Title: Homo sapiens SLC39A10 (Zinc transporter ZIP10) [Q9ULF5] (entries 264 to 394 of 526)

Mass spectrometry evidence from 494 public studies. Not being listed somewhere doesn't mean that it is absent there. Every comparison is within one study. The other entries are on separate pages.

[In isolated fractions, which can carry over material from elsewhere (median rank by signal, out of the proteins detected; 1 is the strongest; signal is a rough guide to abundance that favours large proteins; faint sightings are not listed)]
HEK293T cells, extracellular vesicles — #250 of 2300 (4 studies, 230 to 270)
plasma cells, cell surface — #310 of 3500 (1 study)
COLO 205 cells, culture medium — #250 of 2200 (1 study)
PANC-1 cells, cell surface — #210 of 1400 (1 study)
myeloma cell lines, cell surface — #160 of 850 (1 study)
HF-TERT fibroblasts, cell surface (Homo sapiens with human cytomegalovirus) — #240 of 1700 (1 study)
AMO-1 cells, cell surface — #300 of 2600 (3 studies, 210 to 510)
colorectal cancer organoids, culture medium — #360 of 3700 (1 study)
MIA PaCa-2 cells, culture medium — #320 of 2500 (3 studies, 130 to 410)
JEG-3 cells, extracellular vesicles (Homo sapiens with Zika virus) — #270 of 1600 (1 study)
iPSC-derived astrocytes, extracellular vesicles — #400 of 3600 (1 study)
OVCAR-8 cells, cell surface — #240 of 1300 (1 study)
iPSC-derived astrocytes, extracellular vesicles (Homo sapiens with JC polyomavirus) — #420 of 3600 (1 study)
HaCaT cells, cell surface — #240 of 1100 (1 study)
N/TERT keratinocytes, cell surface — #390 of 2800 (1 study)
iPSC-derived cardiomyocytes, culture medium — #290 of 1500 (1 study)
MM.1S cells, cell surface — #420 of 2900 (1 study)
NCI-H2081 cells, culture medium — #300 of 1400 (1 study)
SK-N-BE(2)-C cells, plasma membrane — #560 of 4900 (1 study)
HT-29 cells, culture medium — #380 of 2200 (1 study)
cardiac progenitor cells, extracellular vesicles — #270 of 1100 (2 studies, 220 to 320)
BEL-1 cells, cell surface — #410 of 2300 (1 study)
HCT116 cells, culture medium — #420 of 2500 (1 study)
MCF10A cells, extracellular vesicles — #270 of 1000 (1 study)
fibroblasts, culture medium — #360 of 1700 (1 study)
L363 cells, cell surface — #470 of 3000 (1 study)
ARH-77 cells, cell surface — #440 of 2500 (1 study)
BJAB cells, cell surface — #270 of 940 (1 study)
HEK293T cells, REEP5-positive ER membrane vesicles — #560 of 3700 (1 study)
pancreatic stellate cells, cell surface — #390 of 1800 (1 study)
IMR-5 cells, plasma membrane — #630 of 4500 (1 study)
EBV B lymphoblastoid cells, cell surface — #500 of 2700 (1 study)
SH-SY5Y cells, plasma membrane — #660 of 4600 (1 study)
LS1034 cells, culture medium — #770 of 5700 (1 study)
NBL-S cells, plasma membrane — #720 of 4800 (1 study)
NB-EBC1 cells, plasma membrane — #750 of 5000 (1 study)
neuroblastoma xenograft, plasma membrane — #690 of 4300 (1 study)
MDA-MB-231 cells, culture medium — #530 of 2500 (2 studies, 340 to 720)
lung adenocarcinoma cell lines, membranes — #500 of 2200 (1 study)
HT-29 cells, extracellular vesicles — #530 of 2300 (1 study)
PANC-1 cells, culture medium — #520 of 2000 (2 studies, 210 to 840)
BxPC-3 cells, extracellular vesicles — #730 of 3600 (2 studies, 14 to 1400)
NLF cells, plasma membrane — #800 of 4300 (1 study)
SW480 cells, extracellular vesicles — #550 of 2000 (1 study)
COLO 205 cells, extracellular vesicles — #570 of 2100 (1 study)
Ewing sarcoma xenograft tumors, plasma membrane (Homo sapiens with Mus musculus) — #540 of 1800 (1 study)
HCT116 cells, membranes — #780 of 3800 (1 study)
HEK293 cells, mitochondria — #1100 of 7000 (2 studies, 930 to 1200)
MDA-MB-231 cells, extracellular vesicles — #600 of 2100 (1 study)
RPMI 8226 cells, cell surface — #710 of 2900 (2 studies, 420 to 1000)
A549 cells, early endosomes (Homo sapiens with Influenza A virus) — #1100 of 7400 (1 study)
PANC-1 cells, extracellular vesicles — #670 of 2500 (1 study)
RKO cells, culture medium — #630 of 2200 (1 study)
Expi293F cells, extracellular vesicles — #730 of 2900 (1 study)
Kelly cells, plasma membrane — #830 of 3400 (1 study)
NGP cells, plasma membrane — #1100 of 5500 (1 study)
MOLM-14 cells, extracellular vesicles — #760 of 2800 (1 study)
A549 cells, late endosomes (Homo sapiens with Influenza A virus) — #1200 of 7200 (1 study)
SW480 cells, culture medium — #880 of 3700 (2 studies, 570 to 1200)
HEK293T cells, microsomes — #1200 of 6400 (1 study)
Jurkat cells, extracellular vesicles — #900 of 3600 (1 study)
LAPC-4 cells, extracellular vesicles — #1500 of 5600 (1 study)

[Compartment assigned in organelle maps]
plasma membrane — Flp-In 293 cells, fibroblasts, U2OS cells, HCC827 cells, NCI-H322 cells, HEK293 cells, iNeurons, A549 cells

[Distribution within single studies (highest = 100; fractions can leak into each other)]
biliary tract cancer cell lines 100, endometrium cancer cell lines 65, autonomic ganglia cancer cell lines 62, pleura cancer cell lines 60, down to haematopoietic and lymphoid cancer cell lines 30
CAL-51 cells 100, MDA-MB-157 cells 59, HCC1143 cells 58, HCC38 cells 43, down to T47D cells 30
BT-549 cells 100, MDA-MB-453 cells 76, HCC1599 cells 62, HCC1937 cells 58, down to MDA-MB-468 cells 33
induced pluripotent stem cells 100, embryoid bodies 54, foreskin fibroblasts 51
induced pluripotent stem cells 100, RKO cells 55, HT-29 cells 42
REH cells cell surface 100, BV-173 cells cell surface 43, SUP-B15 cells cell surface 29, TOM-1 cells cell surface 29, down to BEL-1 cells cell surface 6
SH-4 cells 100, RPMI-7951 cells 39, SK-MEL-1 cells 38, A375 cells 30, down to SK-MEL-3 cells 18
REH cells 100, 697 cells 94, CCRF-HSB-2 cells 87, NALM-16 cells 78, down to RPMI-8402 cells 34
KYSE-270 cells 100, TT cells 66, SU.86.86 cells 62, COR-L24 cells 22
fractions of trophectoderm stem cells: extracellular vesicles 100
U2OS cells 100, RPE1 cells 67, HEK293T cells 63, HCT116 cells 50
MIA PaCa-2 cells 100, AsPC-1 cells 71, SW1990 cells 36, PANC-1 cells 28, down to Panc 10.05 cells 10
SK-OV-3 cells 100, OVSAHO cells 72, IGROV1 cells 66, JHOC-5 cells 65, down to CaOV3 cells 26
NOMO-1 cells 100, K562 cells 29, MOLM-16 cells 15
fractions of HEK293T cells: REEP5-positive ER membrane vesicles 100, microsomes 43, whole 20
fractions of HEK293T cells: SEC61b-positive ER membrane vesicles 100, microsomes 61, whole 39
fractions of MDA-MB-231 cells: large extracellular vesicles 100, small extracellular vesicles 78, motile vesicles 25, blebbisomes 25

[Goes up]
human 22Rv1 prostate cancer cells vs human RWPE-1 benign prostate epithelial cells | 22Rv1 prostate cancer cells vs benign RWPE-1 cells, both in MEM | 1.9-fold (n=3)
human A549 lung adenocarcinoma cells | bleomycin (60 ug/mL, 72 h) vs DMSO control | 1.7-fold (n=5)
newly synthesized secreted proteins in culture medium of patient-derived colon organoids | microsatellite stable colorectal cancer vs healthy colon | 4.3-fold (n=3)
human neural stem cells differentiated in culture for 14 days vs human neural stem cells in culture | 14 days of differentiation (PBS) vs undifferentiated | 2.3-fold (n=3)
human EW-22 Ewing sarcoma cells with doxycycline-inducible EWSR1-FLI1 shRNA | doxycycline-induced EWSR1-FLI1 knockdown vs untreated | 1.7-fold (n=3)
patient-derived GNS166 glioma stem cells cultured as adherent neural stem cell cultures | 5 µM FRB44 vs untreated | 1.9-fold (n=4)
human HCT116 colon cancer cells | 20 µM berberine vs DMSO control | 2-fold (n=3, technical repeats)
human HCT-116 colon cancer cells | CB039 (24 h) vs DMSO | 1.6-fold (n=4)
human HEK293 cells | MRPS27 knockout vs wild type | 3.6-fold (n=4)
human HEK293T cells | cPDS vs untreated | 1.8-fold (n=5)
lysosomes purified from human HEK293T cells | LYSET knockout vs wild type | 8-fold (n=3)
human HT29 colorectal cancer cells | PHD2 and GSTP1 double knockout vs control | 1.7-fold (n=3)
proliferative early-passage human IMR90 lung fibroblasts | Inflachromene (5 days) vs untreated | 1.6-fold (n=3)
human iPSC-derived cells carrying doxycycline-inducible NGN2, cultured feeder-free | day 7 of neuronal induction vs undifferentiated iPSCs | 1.7-fold (n=3)
human iPSC-derived cells carrying doxycycline-inducible NGN2, cultured feeder-free | day 14 of neuronal induction vs undifferentiated iPSCs | 1.9-fold (n=3)
human induced pluripotent stem cells 201B7 vs human dermal fibroblasts HDF1388 in culture | iPSC 201B7 vs parental dermal fibroblasts | 2.1-fold (n=3)
human KOLF2.1J iPSCs differentiated into neurons in culture | day 7 of neuronal differentiation vs undifferentiated iPSCs | 2.2-fold (n=5)
human KOLF2.1J iPSCs differentiated into neurons in culture | day 10 of neuronal differentiation vs undifferentiated iPSCs | 1.9-fold (n=5)
human KOLF2.1J iPSCs differentiated into neurons in culture | day 14 of neuronal differentiation vs undifferentiated iPSCs | 1.9-fold (n=5)
human KOLF2.1J iPSCs differentiated into neurons in culture | day 21 of neuronal differentiation vs undifferentiated iPSCs | 1.8-fold (n=5)
human KOLF2.1J iPSCs differentiated into neurons in culture | day 28 of neuronal differentiation vs undifferentiated iPSCs | 2.4-fold (n=5)
human NGN3-inducible iPSC-derived neurons (NGN3m line) differentiated in culture | day 5 vs day 0 of doxycycline-induced NGN3 differentiation | 2.1-fold (n=3)
human NGN3-inducible iPSC-derived neurons (NGN3m line) differentiated in culture | day 5 vs day 3 of doxycycline-induced NGN3 differentiation | 2.4-fold (n=3)
culture medium of human kidney PDGFRβ+ mesenchymal cells | TGF-β1 (48 h) vs untreated | 1.4-fold (n=3)
culture medium of human kidney PDGFRβ+ mesenchymal cells | TGF-β1 (72 h) vs untreated | 1.4-fold (n=3)
culture medium of human kidney PDGFRβ+ mesenchymal cells | TGF-β1 (96 h) vs untreated | 1.5-fold (n=3)
human LNCaP prostate cancer cells vs human RWPE-1 benign prostate epithelial cells | LNCaP prostate cancer cells vs benign RWPE-1 cells, both in MEM | 1.8-fold (n=3)
human LUHMES cells differentiated towards neurons in culture | day 15 of differentiation vs day 0, wild type | 3.6-fold (n=3)
human LX2 hepatic stellate cells | A-83-01 vs no inhibitor, both with TGFb | 1.5-fold (n=3)
human MDA-MB-231 breast cancer cells | PLXNB2 siRNA knockdown vs control siRNA, both as clusters | 1.9-fold (n=3)
primary human myotubes differentiated in culture from skeletal muscle myoblasts in serum-free medium | day 10 vs day 1 of differentiation, without IGF1 | 1.5-fold (n=4)
primary human myotubes differentiated in culture from skeletal muscle myoblasts in serum-free medium | day 10 vs day 1 of differentiation, with IGF1 | 1.9-fold (n=4)
human PC3 prostate cancer cells vs human RWPE-1 benign prostate epithelial cells | PC3 prostate cancer cells vs benign RWPE-1 cells, both in MEM | 2.2-fold (n=3)
human SH-SY5Y neuroblastoma cells | retinoic acid in 10% FBS for 6 days vs undifferentiated | 1.6-fold (n=3)
human SKBR3 cells | 10-fold excess cysteine vs complete medium (24 h) | 1.9-fold (n=3)
human pluripotent stem cells differentiating into cerebral organoids | 4 days vs 0 min of differentiation | 1.5-fold (n=4)
human pluripotent stem cells differentiating into cerebral organoids | 8 days vs 0 min of differentiation | 1.9-fold (n=4)
patient-derived SU-DIPGXIII diffuse midline glioma cells | FB23-2 (8 µM, 24 h) vs DMSO | 1.6-fold (n=3)
human UM-Chor1 chordoma cells expressing Cas9 | TBXT-inhibiting DARPin D4 vs control DARPin E3_5, both with non-targeting sgRNA | 1.8-fold (n=3)

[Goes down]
human A549 cells | PR8 wild-type influenza A virus infection vs mock | 1.6-fold (n=6)
human A549 cells | influenza A virus infection (18 h) vs mock | 1.5-fold (n=3)
human A549 lung carcinoma cells | PRDX6 knockdown vs control siRNA | quantified only in Control (n=3)
human ASC/TERT1 adipose-derived mesenchymal stem cells carrying an empty vector | osteogenic induction for 14 days vs growth medium (day 0), mock control cells | 2.6-fold (n=3)
human bone marrow-derived mesenchymal stromal cells expanded in culture | adipogenic differentiation (14 days) vs undifferentiated | 3.3-fold (n=5)
human Calu-3 lung adenocarcinoma cells | ancestral SARS-CoV-2 (3 days) vs UV-inactivated ancestral virus | 1.3-fold (n=3)
human Calu-3 lung adenocarcinoma cells | ancestral SARS-CoV-2 (3 days) vs not infected | 1.4-fold (n=3)
human Calu-3 lung adenocarcinoma cells | alpha variant SARS-CoV-2 (3 days) vs not infected | 1.4-fold (n=3)
human Calu-3 lung adenocarcinoma cells | ancestral SARS-CoV-2 (7 days) vs UV-inactivated ancestral virus | 1.4-fold (n=3); this study has 2 more such comparisons
cerebrospinal fluid from human patients | subarachnoid hemorrhage vs control | 1.7-fold (n=4)
10-week cortical organoids differentiated from human induced pluripotent stem cells vs human induced pluripotent stem cells (UCLiOO017-A-1 line) | cortical organoids (BrainPhys medium) vs undifferentiated iPSCs | 1.6-fold (n=3)
cultured human cells | covalent PIN1 inhibitor CL41 vs DMSO | 1.4-fold (n=2)